## Proteome of human Caco-2 colorectal cells expressing FLAG-tagged KRAS G12D, unstimulated (1 to 349 of 4191)

Caco-2 is a human colorectal adenocarcinoma line that takes on features of intestinal epithelium in culture. These cells were transiently transfected with a plasmid encoding FLAG-tagged KRAS carrying the oncogenic G12D mutation, which locks the small GTPase in its active, signalling state. They were then kept for 18 hours in serum-free minimal medium (DMEM with glutamine) with no added stimulus. The cells were lysed in a mild NP-40 buffer and the cleared lysate was analysed directly, without affinity purification.

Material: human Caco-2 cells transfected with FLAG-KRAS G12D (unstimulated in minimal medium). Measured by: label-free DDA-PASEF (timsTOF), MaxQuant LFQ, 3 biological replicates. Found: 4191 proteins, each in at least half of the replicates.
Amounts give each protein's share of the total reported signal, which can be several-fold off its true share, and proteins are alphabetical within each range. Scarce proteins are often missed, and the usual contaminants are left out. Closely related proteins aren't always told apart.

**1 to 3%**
Gene,Protein name
ACTG1,"Actin, cytoplasmic 2"
EEF1A1/EEF1A1P5,Elongation factor 1-alpha 1
GAPDH,Glyceraldehyde-3-phosphate dehydrogenase
TUBA1B,Tubulin alpha-1B chain

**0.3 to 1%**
Gene,Protein name
ACTC1/ACTA1/ACTG2/…,"Actin, alpha cardiac muscle 1"
AGR2,Anterior gradient protein 2 homolog
AHCY,Adenosylhomocysteinase
ANXA2/ANXA2P2,Annexin A2
CFL1,Cofilin-1
CLIC1,Chloride intracellular channel protein 1
EEF1B2,Elongation factor 1-beta
ENO1,Alpha-enolase
GSTP1,Glutathione S-transferase P
HMGB1/HMGB1P1,High mobility group protein B1
HSP90AA1,Heat shock protein HSP 90-alpha
HSP90AB1,Heat shock protein HSP 90-beta
HSP90B1,Endoplasmin
HSPA5,Endoplasmic reticulum chaperone BiP
HSPA6/HSPA7,Heat shock 70 kDa protein 6
HSPA8,Heat shock cognate 71 kDa protein
HSPD1,"60 kDa heat shock protein, mitochondrial"
KRT18,"Keratin, type I cytoskeletal 18"
KRT19,"Keratin, type I cytoskeletal 19"
KRT8,"Keratin, type II cytoskeletal 8"
LDHA,L-lactate dehydrogenase A chain
LDHB,L-lactate dehydrogenase B chain
PKM,Pyruvate kinase PKM
PRDX1,Peroxiredoxin-1
SERPINH1,Serpin H1
TUBB,Tubulin beta chain
TUBB4B,Tubulin beta-4B chain
YWHAE,14-3-3 protein epsilon

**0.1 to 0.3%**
Gene name,Name
ACAT1,"Acetyl-CoA acetyltransferase, mitochondrial"
ACTN4,Alpha-actinin-4
ALDOA,Fructose-bisphosphate aldolase A
ALDOC,Fructose-bisphosphate aldolase C
ANXA5,Annexin A5
ARF4,ADP-ribosylation factor 4
ATIC,Bifunctional purine biosynthesis protein ATIC
ATP6V1E1/ATP6V1E2,V-type proton ATPase subunit E 1
CALR,Calreticulin
CANX,Calnexin
CCT2,T-complex protein 1 subunit beta
CCT3,T-complex protein 1 subunit gamma
CCT4,T-complex protein 1 subunit delta
CCT5,T-complex protein 1 subunit epsilon
CCT6A,T-complex protein 1 subunit zeta
CCT7,T-complex protein 1 subunit eta
CCT8,T-complex protein 1 subunit theta
CHORDC1,Cysteine and histidine-rich domain-containing protein 1
CKB,Creatine kinase B-type
CSE1L,Exportin-2
CTSD,Cathepsin D
CTTN,Src substrate cortactin
EEF1D,Elongation factor 1-delta
EEF1G,Elongation factor 1-gamma
EEF2,Elongation factor 2
EIF4A1,Eukaryotic initiation factor 4A-I
EIF6,Eukaryotic translation initiation factor 6
EPS8L2,Epidermal growth factor receptor kinase substrate 8-like protein 2
EZR,Ezrin
FASN,Fatty acid synthase
FIG4,Polyphosphoinositide phosphatase
FKBP4,Peptidyl-prolyl cis-trans isomerase FKBP4
FLNA,Filamin-A
FLNB,Filamin-B
GANAB,Neutral alpha-glucosidase AB
GDI2,Rab GDP dissociation inhibitor beta
GLUD1/GLUD2,"Glutamate dehydrogenase 1, mitochondrial"
GOLGB1,Golgin subfamily B member 1
GPI,Glucose-6-phosphate isomerase
HNRNPA1/HNRNPA1L2,Heterogeneous nuclear ribonucleoprotein A1
HNRNPD,Heterogeneous nuclear ribonucleoprotein D0
HNRNPF,Heterogeneous nuclear ribonucleoprotein F
HNRNPH1,Heterogeneous nuclear ribonucleoprotein H
HNRNPK,Heterogeneous nuclear ribonucleoprotein K
HNRNPM,Heterogeneous nuclear ribonucleoprotein M
HSPA1A/HSPA1B,Heat shock 70 kDa protein 1A
HSPA9,"Stress-70 protein, mitochondrial"
HSPE1,"10 kDa heat shock protein, mitochondrial"
IDH1,Isocitrate dehydrogenase [NADP] cytoplasmic
KPNB1,Importin subunit beta-1
LAMC1,Laminin subunit gamma-1
MAPRE1,Microtubule-associated protein RP/EB family member 1
MDH1,"Malate dehydrogenase, cytoplasmic"
MDH2,"Malate dehydrogenase, mitochondrial"
MYH9,Myosin-9
NACA,Nascent polypeptide-associated complex subunit alpha
NAP1L1,Nucleosome assembly protein 1-like 1
NME2,Nucleoside diphosphate kinase B
NONO,Non-POU domain-containing octamer-binding protein
NPM1,Nucleophosmin
OGFR,Opioid growth factor receptor
P4HB,Protein disulfide-isomerase
PA2G4,Proliferation-associated protein 2G4
PAICS,Bifunctional phosphoribosylaminoimidazole carboxylase/phosphoribosylaminoimidazole succinocarboxamide synthetase
PCBP1,Poly(rC)-binding protein 1
PCNA,Proliferating cell nuclear antigen
PDIA3,Protein disulfide-isomerase A3
PDIA4,Protein disulfide-isomerase A4
PDIA6,Protein disulfide-isomerase A6
PFN1,Profilin-1
PGAM1,Phosphoglycerate mutase 1
PGK1,Phosphoglycerate kinase 1
PPIA,Peptidyl-prolyl cis-trans isomerase A
PPIB,Peptidyl-prolyl cis-trans isomerase B
PRDX2,Peroxiredoxin-2
PRDX3,"Thioredoxin-dependent peroxide reductase, mitochondrial"
PRDX6,Peroxiredoxin-6
PSMB2,Proteasome subunit beta type-2
PSMB3,Proteasome subunit beta type-3
PTBP1,Polypyrimidine tract-binding protein 1
PTMA,Prothymosin alpha
PTPRS,Receptor-type tyrosine-protein phosphatase S
RACK1,Small ribosomal subunit protein RACK1
RAN,GTP-binding nuclear protein Ran
RFC2,Replication factor C subunit 2
RPL10A,Large ribosomal subunit protein uL1
RPL11,Large ribosomal subunit protein uL5
RPL13,Large ribosomal subunit protein eL13
RPL15,Large ribosomal subunit protein eL15
RPL17,Large ribosomal subunit protein uL22
RPL18,Large ribosomal subunit protein eL18
RPL19,Large ribosomal subunit protein eL19
RPL21,Large ribosomal subunit protein eL21
RPL23,Large ribosomal subunit protein uL14
RPL28,Large ribosomal subunit protein eL28
RPL29,Large ribosomal subunit protein eL29
RPL3,Large ribosomal subunit protein uL3
RPL30,Large ribosomal subunit protein eL30
RPL37A,Large ribosomal subunit protein eL43
RPL38,Large ribosomal subunit protein eL38
RPL4,Large ribosomal subunit protein uL4
RPL5,Large ribosomal subunit protein uL18
RPL7,Large ribosomal subunit protein uL30
RPL7A,Large ribosomal subunit protein eL8
RPLP0/RPLP0P6,Large ribosomal subunit protein uL10
RPLP2,Large ribosomal subunit protein P2
RPS13,Small ribosomal subunit protein uS15
RPS14,Small ribosomal subunit protein uS11
RPS15,Small ribosomal subunit protein uS19
RPS15A,Small ribosomal subunit protein uS8
RPS16,Small ribosomal subunit protein uS9
RPS18,Small ribosomal subunit protein uS13
RPS19,Small ribosomal subunit protein eS19
RPS2,Small ribosomal subunit protein uS5
RPS20,Small ribosomal subunit protein uS10
RPS24,Small ribosomal subunit protein eS24
RPS25,Small ribosomal subunit protein eS25
RPS26/RPS26P11,Small ribosomal subunit protein eS26
RPS27,Small ribosomal subunit protein eS27
RPS27A/UBB/UBC,Ubiquitin-ribosomal protein eS31 fusion protein
RPS29,Small ribosomal subunit protein uS14
RPS3,Small ribosomal subunit protein uS3
RPS3A,Small ribosomal subunit protein eS1
RPS4X,"Small ribosomal subunit protein eS4, X isoform"
RPS7,Small ribosomal subunit protein eS7
RPS8,Small ribosomal subunit protein eS8
RPS9,Small ribosomal subunit protein uS4
RPSA,Small ribosomal subunit protein uS2
RRBP1,Ribosome-binding protein 1
S100A10,Protein S100-A10
SET/SETSIP,Protein SET
SRSF2,Serine/arginine-rich splicing factor 2
SSB,Lupus La protein
STIP1,Stress-induced-phosphoprotein 1
SUCLG1,"Succinate--CoA ligase [ADP/GDP-forming] subunit alpha, mitochondrial"
TAGLN,Transgelin
TCP1,T-complex protein 1 subunit alpha
TKT,Transketolase
TMSB10,Thymosin beta-10
TMSB4X,Thymosin beta-4
TPI1,Triosephosphate isomerase
TPM3,Tropomyosin alpha-3 chain
TPT1,Translationally-controlled tumor protein
TRIM28,Transcription intermediary factor 1-beta
TUBB2B,Tubulin beta-2B chain
TUFM,"Elongation factor Tu, mitochondrial"
TXN,Thioredoxin
VIL1,Villin-1
XRCC5,X-ray repair cross-complementing protein 5
XRCC6,X-ray repair cross-complementing protein 6
YWHAB,14-3-3 protein beta/alpha
YWHAQ,14-3-3 protein theta
YWHAZ,14-3-3 protein zeta/delta

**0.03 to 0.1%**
Gene,Protein
AARS1,"Alanine--tRNA ligase, cytoplasmic"
ACAA2,"3-ketoacyl-CoA thiolase, mitochondrial"
ACAT2,"Acetyl-CoA acetyltransferase, cytosolic"
ACLY,ATP-citrate synthase
ACSL3,Fatty acid CoA ligase Acsl3
ACTL8,Actin-like protein 8
ACTN1,Alpha-actinin-1
ACTR2,Actin-related protein 2
AHNAK,Neuroblast differentiation-associated protein AHNAK
ALDH18A1,Delta-1-pyrroline-5-carboxylate synthase
ALDH1A1,Aldehyde dehydrogenase 1A1
ALDH2,"Aldehyde dehydrogenase, mitochondrial"
ALDH7A1,Alpha-aminoadipic semialdehyde dehydrogenase
ANP32B,Acidic leucine-rich nuclear phosphoprotein 32 family member B
ANXA3,Annexin A3
APRT,Adenine phosphoribosyltransferase
ARCN1,Coatomer subunit delta
ARHGDIA,Rho GDP-dissociation inhibitor 1
ARPC4,Actin-related protein 2/3 complex subunit 4
ATP1A1,Sodium/potassium-transporting ATPase subunit alpha-1
ATP5F1B,"ATP synthase F(1) complex subunit beta, mitochondrial"
AURKB,Aurora kinase B
C1QBP,"Complement component 1 Q subcomponent-binding protein, mitochondrial"
CAD,Multifunctional protein CAD
CAND1,Cullin-associated NEDD8-dissociated protein 1
CBX3,Chromobox protein homolog 3
CCAR1,Cell division cycle and apoptosis regulator protein 1
CDK1,Cyclin-dependent kinase 1
CENPF,Centromere protein F
CLTC,Clathrin heavy chain 1
COPB1,Coatomer subunit beta
COPB2,Coatomer subunit beta'
COPG1,Coatomer subunit gamma-1
CPNE1,Copine-1
DARS1,"Aspartate--tRNA ligase, cytoplasmic"
DBI,Acyl-CoA-binding protein
DDX19A,ATP-dependent RNA helicase DDX19A
DDX39B,Spliceosome RNA helicase DDX39B
DHCR7,7-dehydrocholesterol reductase
DPP3,Dipeptidyl peptidase 3
DPYSL2,Dihydropyrimidinase-related protein 2
ECHS1,"Enoyl-CoA hydratase, mitochondrial"
EIF2S1,Eukaryotic translation initiation factor 2 subunit 1
EIF2S3/EIF2S3B,Eukaryotic translation initiation factor 2 subunit 3
EIF3I,Eukaryotic translation initiation factor 3 subunit I
EIF3M,Eukaryotic translation initiation factor 3 subunit M
EIF4H,Eukaryotic translation initiation factor 4H
EIF5A/EIF5AL1,Eukaryotic translation initiation factor 5A-1
ERP29,Endoplasmic reticulum resident protein 29
ETFA,"Electron transfer flavoprotein subunit alpha, mitochondrial"
FH,"Fumarate hydratase, mitochondrial"
FKBP3,Peptidyl-prolyl cis-trans isomerase FKBP3
G3BP1,Ras GTPase-activating protein-binding protein 1
GART,Trifunctional purine biosynthetic protein adenosine-3
GFPT1,Glutamine--fructose-6-phosphate aminotransferase [isomerizing] 1
GSTO1,Glutathione S-transferase omega-1
HDGF,Hepatoma-derived growth factor
HMGB2,High mobility group protein B2
HMGCS1,"Hydroxymethylglutaryl-CoA synthase, cytoplasmic"
HNRNPA2B1,Heterogeneous nuclear ribonucleoproteins A2/B1
HNRNPAB,Heterogeneous nuclear ribonucleoprotein A/B
HNRNPU,Heterogeneous nuclear ribonucleoprotein U
HSD17B10,3-hydroxyacyl-CoA dehydrogenase type-2
HSD17B12,Very-long-chain 3-oxoacyl-CoA reductase
HSDL2,Hydroxysteroid dehydrogenase-like protein 2
HSPA4,Heat shock 70 kDa protein 4
HSPH1,Heat shock protein 105 kDa
HYOU1,Hypoxia up-regulated protein 1
IGF2BP1,Insulin-like growth factor 2 mRNA-binding protein 1
IMPDH2,Inosine-5'-monophosphate dehydrogenase 2
IQGAP2,Ras GTPase-activating-like protein IQGAP2
KARS1,Lysine--tRNA ligase
KHDRBS1,"KH domain-containing, RNA-binding, signal transduction-associated protein 1"
KHNYN,Protein KHNYN
LRPPRC,"Leucine-rich PPR motif-containing protein, mitochondrial"
LRRC59,Leucine-rich repeat-containing protein 59
MARS1,"Methionine--tRNA ligase, cytoplasmic"
MCM4,DNA replication licensing factor MCM4
MMTAG2,Multiple myeloma tumor-associated protein 2
MYL12A/MYL12B,Myosin regulatory light chain 12A
MYL6,Myosin light polypeptide 6
NAP1L4,Nucleosome assembly protein 1-like 4
NCL,Nucleolin
NHERF1,Na(+)/H(+) exchange regulatory cofactor NHE-RF1
NUDC,Nuclear migration protein nudC
NUDT21,Cleavage and polyadenylation specificity factor subunit 5
OAT,"Ornithine aminotransferase, mitochondrial"
OLA1,Obg-like ATPase 1
PABPC1/PABPC3,Polyadenylate-binding protein 1
PARP1,Poly [ADP-ribose] polymerase 1
PCBP2,Poly(rC)-binding protein 2
PFKM,"ATP-dependent 6-phosphofructokinase, muscle type"
PFKP,"ATP-dependent 6-phosphofructokinase, platelet type"
PGD,"6-phosphogluconate dehydrogenase, decarboxylating"
PHGDH,D-3-phosphoglycerate dehydrogenase
PPA1,Inorganic pyrophosphatase
PPP2CA/PPP2CB,Serine/threonine-protein phosphatase 2A catalytic subunit alpha isoform
PPP2R1A,Serine/threonine-protein phosphatase 2A 65 kDa regulatory subunit A alpha isoform
PRKCD,Protein kinase C delta type
PRMT1,Protein arginine N-methyltransferase 1
PSMA7,Proteasome subunit alpha type-7
PSMB1,Proteasome subunit beta type-1
PSMB4,Proteasome subunit beta type-4
PSMB5,Proteasome subunit beta type-5
PSMC3,26S proteasome regulatory subunit 6A
PSMC6,26S proteasome regulatory subunit 10B
PSMD11,26S proteasome non-ATPase regulatory subunit 11
PSMD3,26S proteasome non-ATPase regulatory subunit 3
PSME3,Proteasome activator complex subunit 3
PTGES3,Prostaglandin E synthase 3
PUF60,Poly(U)-binding-splicing factor PUF60
RAB1A,Ras-related protein Rab-1A
RANBP1,Ran-specific GTPase-activating protein
RARS1,"Arginine--tRNA ligase, cytoplasmic"
RNH1,Ribonuclease inhibitor
RPL10,Large ribosomal subunit protein uL16
RPL13A,Large ribosomal subunit protein uL13
RPL14,Large ribosomal subunit protein eL14
RPL23A,Large ribosomal subunit protein uL23
RPL27,Large ribosomal subunit protein eL27
RPL31,Large ribosomal subunit protein eL31
RPL32,Large ribosomal subunit protein eL32
RPL36,Large ribosomal subunit protein eL36
RPL6,Large ribosomal subunit protein eL6
RPL8,Large ribosomal subunit protein uL2
RPL9,Large ribosomal subunit protein uL6
RPN1,Dolichyl-diphosphooligosaccharide--protein glycosyltransferase subunit 1
RPS11,Small ribosomal subunit protein uS17
RPS17,Small ribosomal subunit protein eS17
RPS5,Small ribosomal subunit protein uS7
RPS6,Small ribosomal subunit protein eS6
RTN4,Reticulon-4
SERBP1,SERPINE1 mRNA-binding protein 1
SFPQ,"Splicing factor, proline- and glutamine-rich"
SHMT2,"Serine hydroxymethyltransferase, mitochondrial"
SLC2A1,"Solute carrier family 2, facilitated glucose transporter member 1"
SLC2A3,"Solute carrier family 2, facilitated glucose transporter member 3"
SND1,Staphylococcal nuclease domain-containing protein 1
SORD,Sorbitol dehydrogenase
STARD10,START domain-containing protein 10
STRAP,Serine-threonine kinase receptor-associated protein
SUMO2,Small ubiquitin-related modifier 2
TAGLN2,Transgelin-2
TALDO1,Transaldolase
TCOF1,Treacle protein
TEX2,Testis-expressed protein 2
TMED10,Transmembrane emp24 domain-containing protein 10
TMEM63A,Mechanosensitive cation channel TMEM63A
TPD52L2,Tumor protein D54
TRANK1,TPR and ankyrin repeat-containing protein 1
TRAP1,"Heat shock protein 75 kDa, mitochondrial"
TRPC6,Short transient receptor potential channel 6
TUBA1C,Tubulin alpha-1C chain
UBA1,Ubiquitin-like modifier-activating enzyme 1
UBA2,SUMO-activating enzyme subunit 2
UBE2N/UBE2NL,Ubiquitin-conjugating enzyme E2 N
UBE2V1,Ubiquitin-conjugating enzyme E2 variant 1
UGDH,UDP-glucose 6-dehydrogenase
USP5,Ubiquitin carboxyl-terminal hydrolase 5
VCP,Transitional endoplasmic reticulum ATPase
VPS35,Vacuolar protein sorting-associated protein 35
YBX1,Y-box-binding protein 1
YBX3,Y-box-binding protein 3
YWHAG,14-3-3 protein gamma

Glycolytic enzymes (GAPDH, LDHA, LDHB, PKM, enolase), chaperones and the cytoskeleton lead the list. The simple-epithelial keratins 8, 18 and 19, together with AGR2, EPS8L2 and ezrin, reflect the intestinal epithelial origin of the line. Only the detergent-soluble fraction left after centrifugation was measured, so insoluble structures such as chromatin are likely under-represented.